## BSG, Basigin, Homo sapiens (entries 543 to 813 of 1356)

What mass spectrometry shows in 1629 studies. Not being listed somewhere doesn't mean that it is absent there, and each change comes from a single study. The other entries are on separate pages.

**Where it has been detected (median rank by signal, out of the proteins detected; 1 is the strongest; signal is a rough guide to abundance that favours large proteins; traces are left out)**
chorionic villus	#350 of 680 (1 study)
lymphoma cell lines	#1300 of 9100 (1 study)
osteosarcoma cells	#1100 of 7100 (1 study)
luminal progenitor cells	#1000 of 5800 (1 study)
BT-549 cells	#1000 of 5900 (4 studies, 400 to 3200)
SK-N-SH cells (Homo sapiens with West Nile virus)	#770 of 3200 (1 study)
LN-229 cells	#600 of 2000 (2 studies, 340 to 870)
HEL92.1.7 cells	#1000 of 5800 (1 study)
A-498 cells	#1000 of 5300 (2 studies, 430 to 1600)
amygdala	#570 of 1700 (1 study)
KGN cells	#880 of 4100 (3 studies, 770 to 1100)
breast	#1100 of 5900 (3 studies, 670 to 1900)
platelets	#800 of 3300 (6 studies, 320 to 990)
parietal cortex	#840 of 3700 (1 study)
TIG-3 cells	#1100 of 6700 (1 study)
ME-1 cells	#1100 of 5800 (1 study)
MDA-MB-415 cells	#880 of 4000 (1 study)
NCI-H1568 cells	#1200 of 7200 (1 study)
pancreatic tumor	#990 of 5100 (4 studies, 620 to 1500)
LNCaP-abl cells	#600 of 1900 (1 study)
thrombus	#590 of 1800 (2 studies, 440 to 730)
colon mucosa	#860 of 3700 (4 studies, 580 to 1100)
patient-derived glioblastoma cells	#900 of 4100 (1 study)
U2OS cells	#980 of 4800 (20 studies, middle half 540 to 1400)
naive pluripotent stem cells	#930 of 4300 (1 study)
articular chondrocytes	#900 of 4000 (2 studies, 480 to 1300)
low-grade serous ovarian cancer cells	#830 of 3400 (1 study)
heart left ventricle	#790 of 3100 (5 studies, 300 to 1400)
RERF-LC-KJ cells	#810 of 3300 (1 study)
mesenchymal stem cells	#990 of 4800 (4 studies, 330 to 1500)
KARPAS-45 cells	#830 of 3400 (1 study)
teratoma	#840 of 3400 (1 study)
SK-N-SH cells (Homo sapiens with Japanese encephalitis virus)	#810 of 3200 (1 study)
muscle-tendon tissue	#790 of 3000 (1 study)
SF188 cells	#760 of 2800 (1 study)
skin dermal-epidermal junction	#440 of 920 (1 study)
sonicate fluid	#760 of 2700 (1 study)
SNU-C5 cells	#1300 of 8000 (1 study)
telencephalic organoids	#1100 of 5900 (1 study)
coronary artery smooth muscle cells	#880 of 3700 (2 studies, 750 to 1000)
SK-N-BE(2) cells (Homo sapiens with Human alphaherpesvirus 3)	#1100 of 5600 (1 study)
esophagus	#990 of 4600 (4 studies, 470 to 1500)
activated CD4+ T cells	#860 of 3400 (1 study)
H1688 cells	#680 of 2200 (1 study)
pancreatic ductal adenocarcinoma cells	#560 of 1400 (1 study)
foreskin fibroblasts	#810 of 3000 (3 studies, 490 to 1600)
peripheral blood AML blasts	#1100 of 5500 (1 study)
reticulocytes	#510 of 1200 (1 study)
BT12 cells	#720 of 2400 (1 study)
SUP-T1 cells	#770 of 2700 (2 studies, 750 to 800)
motor cortex	#820 of 3000 (1 study)
SW480 and SW620 cells	#900 of 3700 (1 study)
iPS cells	#870 of 3400 (5 studies, 260 to 950)
bone marrow stromal stem cells	#910 of 3700 (1 study)
SNU-423 cells	#1200 of 6600 (1 study)
PL45 cells	#760 of 2500 (1 study)
frontal cortex	#920 of 3700 (5 studies, 200 to 1400)
neuroblastoma cells	#790 of 2700 (2 studies, 730 to 850)
HepaRG cells	#720 of 2200 (3 studies, 680 to 1400)
THP-1 cells (Homo sapiens with Semliki Forest virus)	#1100 of 4900 (1 study)
SKOV3-IP1 cells	#1200 of 6300 (1 study)
SW1710 cells	#770 of 2500 (1 study)
SCC13 cells	#1000 of 4400 (1 study)
lymph node perfusate	#590 of 1500 (1 study)
right atrium	#1100 of 5200 (2 studies, 910 to 1300)
appendix	#690 of 2000 (1 study)
colon	#1000 of 4300 (8 studies, middle half 850 to 1100)
bronchoalveolar lavage fluid	#690 of 2000 (3 studies, 470 to 1300)
NCI-H838 cells	#870 of 3100 (1 study)
valve interstitial cells	#1400 of 7600 (1 study)
bone marrow mesenchymal progenitor cells	#920 of 3500 (1 study)
SK-MEL-239 cells	#1100 of 4700 (1 study)
pancreas	#930 of 3600 (6 studies, 300 to 1400)
meninges	#820 of 2800 (2 studies, 560 to 1100)
tumor	#1200 of 6200 (1 study)
iPSC-derived neural cells	#1400 of 8300 (1 study)
lung	#1000 of 4000 (8 studies, middle half 920 to 1500)
osteoblasts	#1300 of 7100 (1 study)
MDA-MB-435 cells	#720 of 2000 (1 study)
blood neutrophils	#940 of 3500 (10 studies, middle half 710 to 1100)
endometrial stromal cells	#570 of 1300 (1 study)
blood platelets	#700 of 1900 (3 studies, 580 to 950)
dorsolateral prefrontal cortex	#860 of 2800 (1 study)
RD cells (Homo sapiens with Enterovirus A71)	#820 of 2600 (1 study)
neutrophils	#890 of 3100 (4 studies, 760 to 1400)
NBL-S cells	#1000 of 3900 (1 study)
iPSC-derived neural stem cells (Homo sapiens with Zika virus)	#630 of 1500 (1 study)
NP/inner annulus fibrosus	#520 of 990 (1 study)
UT-7 cells	#1300 of 5900 (1 study)
AML blasts	#1300 of 5800 (2 studies, 880 to 1600)
cerebrospinal fluid	#580 of 1200 (8 studies, middle half 470 to 680)
intermediate monocytes	#1100 of 4100 (1 study)
SET-2 cells	#1300 of 5900 (1 study)
peripheral blood leukemia cells	#1200 of 5600 (3 studies, 1100 to 1600)
MKN cells	#780 of 2200 (1 study)
lung microvascular endothelial cells	#1100 of 4600 (1 study)
carotid atherosclerotic plaque	#910 of 3000 (2 studies, 880 to 950)
iPSC-derived neural stem cells	#650 of 1500 (1 study)
hematopoietic stem cells	#990 of 3500 (1 study)
testis	#1000 of 3900 (2 studies, 880 to 1200)
internal thoracic artery endothelial cells	#920 of 3000 (1 study)
diffuse intrinsic pontine glioma cells	#860 of 2600 (1 study)
NCI-H1650 cells	#980 of 3300 (1 study)
urinary bladder	#1100 of 4600 (1 study)
2-cell embryo	#1300 of 6100 (1 study)
monocytes	#910 of 2900 (4 studies, 650 to 1800)
JSQ-3 cells	#970 of 3300 (1 study)
monocyte-derived dendritic cells	#780 of 2100 (1 study)
epidermis of skin equivalent	#1000 of 3700 (1 study)
ovarian carcinoma	#1100 of 4400 (1 study)
Caco-2 cells (Homo sapiens with Severe acute respiratory syndrome coronavirus 2)	#1200 of 5100 (4 studies, 720 to 1300)
hepatocytes	#1000 of 3500 (7 studies, 920 to 1500)
colon organoids	#990 of 3300 (3 studies, 350 to 1000)
leukemic stem/progenitor cells	#1500 of 7800 (1 study)
iPSC-derived neuronal cells	#1500 of 7600 (1 study)
urothelial tumor cells	#1000 of 3700 (1 study)
EOL-1 cells	#1300 of 5900 (1 study)
iPSC-derived neural stem cells (Homo sapiens with Dengue virus)	#670 of 1500 (1 study)
N/TERT keratinocytes	#1200 of 4700 (1 study)
JJN-3 cells	#1600 of 8400 (1 study)
liver spheroids	#1100 of 3700 (2 studies, 820 to 1300)
MCF-7 cells	#1200 of 4600 (30 studies, middle half 910 to 1600)
UM-UC-3 cells	#1100 of 4100 (2 studies, 1000 to 1200)
MEL202 R625G-DEG cells	#1500 of 7900 (1 study)
pancreatic tumor epithelium	#980 of 3200 (1 study)
pancreatic neuroendocrine neoplasm	#1500 of 7000 (1 study)
Kasumi-1 cells	#1200 of 4500 (3 studies, 490 to 2000)
inner annulus fibrosus	#540 of 970 (1 study)
vertebra bone marrow	#1300 of 5400 (1 study)
MO3.13 cells	#720 of 1700 (4 studies, 460 to 980)
liver	#1200 of 4700 (20 studies, middle half 890 to 1600)
myospheres	#870 of 2500 (1 study)
melanoma tumor	#920 of 2700 (1 study)
adrenal gland	#1400 of 6300 (3 studies, 1400 to 2000)
A549 cells (Homo sapiens with Simian adenovirus Y25 with Severe acute respiratory syndrome coronavirus 2)	#1400 of 6400 (1 study)
HFF cells infected with parasites (Toxoplasma gondii with Homo sapiens)	#1100 of 4000 (1 study)
D283 Med cells	#1700 of 9600 (1 study)
HFFF2 cells	#1500 of 6700 (1 study)
KMS-34 cells	#1200 of 4700 (1 study)
dental pulp stem cells	#1200 of 4400 (1 study)
Capan-2 cells	#880 of 2400 (3 studies, 580 to 900)
skin	#1100 of 3600 (8 studies, middle half 1000 to 1600)
germinal vesicle oocytes	#1400 of 6000 (1 study)
craniopharyngioma	#1100 of 3600 (1 study)
pleura	#1400 of 5500 (1 study)
placenta	#720 of 1600 (3 studies, 380 to 820)
mitral valve	#990 of 3000 (1 study)
mobilized peripheral blood CD34+ cells	#1700 of 8300 (1 study)
paraganglioma	#1100 of 3500 (1 study)
frontal lobe	#1000 of 3000 (1 study)
SCaBER cells	#1400 of 5400 (1 study)
outer annulus fibrosus	#720 of 1500 (1 study)
skeletal muscle myotubes	#1100 of 3400 (2 studies, 970 to 1200)
medial ganglionic eminence	#520 of 760 (1 study)
duodenum	#720 of 1500 (1 study)
SUIT-2 cells	#900 of 2300 (2 studies, 710 to 1100)
VM-Cub-1 cells	#920 of 2400 (1 study)
gingival crevicular fluid (Homo sapiens with microbial community)	#940 of 2500 (1 study)
follicular fluid	#590 of 980 (1 study)
SW1990 cells	#1600 of 7000 (1 study)
RC-K8 cells	#1700 of 7800 (1 study)
amniotic fluid cells	#800 of 1800 (3 studies, 240 to 800)
circulating osteoprogenitor cells	#1000 of 2900 (1 study)
A549 cells (Homo sapiens with Human adenovirus C serotype 5)	#1400 of 5600 (1 study)
embryoid bodies	#1600 of 7200 (1 study)
monocytes (Homo sapiens with Zika virus)	#1000 of 2800 (1 study)
JeKo-1 cells	#1400 of 5500 (1 study)
Hs 766T cells	#1000 of 2700 (1 study)
medulla oblongata	#1000 of 2900 (1 study)
pancreatic duct-like organoids	#1400 of 5200 (2 studies, 1200 to 1600)
OMM2.5 cells	#1100 of 3400 (1 study)
iris	#1000 of 2800 (1 study)
HaCaT cells	#990 of 2500 (9 studies, middle half 730 to 1500)
Calu-3 cells (Homo sapiens with Severe acute respiratory syndrome coronavirus 2)	#1700 of 7400 (4 studies, 710 to 2700)
Ewing sarcoma xenograft tumors (Homo sapiens with Mus musculus)	#1500 of 5600 (1 study)
left atrial appendage	#930 of 2200 (1 study)
A549 cells (Homo sapiens with Severe acute respiratory syndrome coronavirus 2)	#1300 of 4100 (4 studies, 880 to 1700)
SU-DIPGXIII cells	#1000 of 2600 (1 study)
colorectal tumor	#1300 of 4000 (5 studies, 920 to 1300)
VCaP cells	#1600 of 6300 (2 studies, 1200 to 1900)
pancreatic tumor stroma	#870 of 1900 (1 study)
intrahepatic cholangiocarcinoma cell lines	#1000 of 2700 (1 study)
3D intestinal model	#670 of 1100 (1 study)
A549 cells (Homo sapiens with Influenza A virus)	#1700 of 7100 (4 studies, 1400 to 2500)
SK-N-SH cells (Homo sapiens with Severe acute respiratory syndrome coronavirus 2)	#1400 of 4600 (1 study)
A549-hACE2 cells	#1700 of 6700 (1 study)
meningioma	#670 of 1100 (3 studies, 290 to 740)
skull bone marrow	#1400 of 4300 (1 study)
ileum	#1200 of 3500 (1 study)
BJ fibroblasts	#1000 of 2500 (1 study)
A549 cells (Homo sapiens with Influenza B virus)	#1500 of 5300 (1 study)
lung tumor	#1400 of 4700 (5 studies, 1200 to 1700)
tubulointerstitium	#750 of 1300 (1 study)
giant cell tumor of bone cells	#1800 of 7000 (1 study)
prostate	#1100 of 2500 (3 studies, 940 to 1400)
drain fluid	#810 of 1500 (1 study)
mural thrombus	#880 of 1700 (1 study)
induced regulatory T cells	#1300 of 3500 (1 study)
TT cells	#1900 of 8100 (1 study)
CD8+ T cells	#1000 of 2400 (4 studies, 340 to 1800)
HaCaT cells (Homo sapiens with Human alphaherpesvirus 1)	#1600 of 5800 (1 study)
pancreatic ductal adenocarcinoma xenograft (Homo sapiens with Mus musculus)	#1100 of 2800 (1 study)
kidney	#1200 of 3000 (9 studies, middle half 820 to 1400)
lymphoblastoid cells	#1300 of 3600 (2 studies, 960 to 1600)
NALM-6 cells	#2000 of 8100 (1 study)
infrarenal aorta	#1100 of 2300 (1 study)
OCI cells	#1200 of 2900 (1 study)
A549-hACE2 cells (Homo sapiens with Severe acute respiratory syndrome coronavirus 2)	#1800 of 6700 (1 study)
T-ALL cells	#1500 of 4800 (2 studies, 850 to 2200)
bone marrow plasma cells	#1500 of 4900 (2 studies, 1100 to 1900)
cortical plate	#1100 of 2600 (1 study)
jejunal enterocytes	#1700 of 6200 (1 study)
HFFF-TERT fibroblasts (Homo sapiens with Vaccinia virus)	#1800 of 6900 (2 studies, 1600 to 2100)
CD34+ bone marrow cells	#1400 of 4100 (1 study)
CFPAC-1 cells	#1000 of 2200 (2 studies, 800 to 1300)
pancreatic stroma	#1000 of 2000 (1 study)
MOLT-4 cells	#1700 of 5600 (2 studies, 990 to 2300)
breast tumor	#1400 of 4100 (7 studies, 170 to 2300)
renal proximal tubular epithelial cells	#2000 of 7500 (1 study)
renal proximal tubular epithelial cells (Homo sapiens with BK polyomavirus)	#2000 of 7500 (1 study)
urothelial tumoroids	#1400 of 3800 (1 study)
glioblastoma tumor	#1300 of 3100 (1 study)
Tig120 fibroblasts	#1300 of 3500 (1 study)
femoral artery	#1400 of 3600 (1 study)
TEX cells	#1900 of 6800 (1 study)
MD55A3 cells	#2000 of 7700 (1 study)
K029A cells	#1900 of 6600 (1 study)
breast cell lines	#1100 of 2300 (1 study)
jejunal mucosa	#1900 of 6400 (1 study)
triple-negative breast cancer cells	#1100 of 2300 (1 study)
Hep3B2.1-7 cells	#1900 of 6600 (1 study)
adipose tissue mast cells	#1300 of 3000 (1 study)
NCI-H929 cells	#2200 of 8500 (1 study)
pancreatic islets	#1800 of 5800 (2 studies, 1500 to 2200)
Burkitt lymphoma tumor	#1700 of 4900 (1 study)
1BR3-hTERT cells	#2100 of 7400 (1 study)
oocytes	#1100 of 1900 (1 study)
cancer cell lines	#2000 of 6900 (2 studies, 1100 to 2900)
HPAC cells	#1200 of 2400 (3 studies, 570 to 1400)
regulatory T cells	#1400 of 3100 (1 study)
WM-266-4 cells	#1200 of 2500 (1 study)
HFFF2 cells (Homo sapiens with Human betaherpesvirus 5)	#2000 of 6800 (1 study)
tonsil	#1800 of 5000 (1 study)
hepatocyte spheroids	#1400 of 3200 (3 studies, 1200 to 1700)
proximal colon	#980 of 1600 (1 study)
HFFF-TERT fibroblasts (Homo sapiens with human cytomegalovirus)	#1900 of 5800 (1 study)
uterine fluid	#1200 of 2400 (1 study)
HCA2 fibroblasts	#1100 of 2000 (1 study)
HFFF-TERT fibroblasts	#2100 of 6900 (2 studies, 1900 to 2200)
SK-BR-3 cells	#1900 of 5600 (3 studies, 970 to 3000)
skin-derived mast cells	#1600 of 4100 (1 study)
nasal mucosa	#1600 of 4000 (1 study)
endometrium	#1600 of 4000 (1 study)
mammary xenograft tumor (Homo sapiens with Mus musculus)	#2300 of 8100 (1 study)
fibroblasts (Homo sapiens with human cytomegalovirus)	#2100 of 6600 (1 study)
urothelial cells	#2300 of 7500 (1 study)
carotid artery	#1200 of 2200 (1 study)
organotypic epidermis	#2200 of 6700 (1 study)
skin tumor	#2100 of 6500 (1 study)
metastatic tumor	#1200 of 2100 (1 study)
spleen	#1500 of 3200 (1 study)
urothelial cells (Homo sapiens with BK polyomavirus)	#2300 of 7500 (1 study)
chronic lymphocytic leukemia cells	#1700 of 4000 (2 studies, 1700 to 1800)
CHLA-266 cells	#1400 of 2700 (1 study)
fibroblasts (Homo sapiens with Murine respirovirus)	#2300 of 7300 (1 study)
esophageal epithelium	#1400 of 2500 (1 study)
exocrine pancreas parenchyma	#2200 of 5900 (1 study)
MDA-MB-231-LM2 cells	#2100 of 5600 (1 study)
tear fluid	#1600 of 3100 (3 studies, 1100 to 2100)
epithelium overlying fibroblastic foci	#1400 of 2500 (1 study)
trigeminal ganglion	#1400 of 2300 (1 study)